# Ubiquitin carboxyl-terminal hydrolase (NCU03704) in Neurospora crassa

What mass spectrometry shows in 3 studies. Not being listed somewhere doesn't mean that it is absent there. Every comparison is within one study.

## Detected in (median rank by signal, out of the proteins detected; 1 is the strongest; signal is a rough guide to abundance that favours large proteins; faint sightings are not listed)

conidia | rank 1100 of 3600 (1 study)
mycelium | rank 1300 of 3600 (1 study)
cultured cells | rank 1700 of 3200 (2 studies, 1300 to 2200)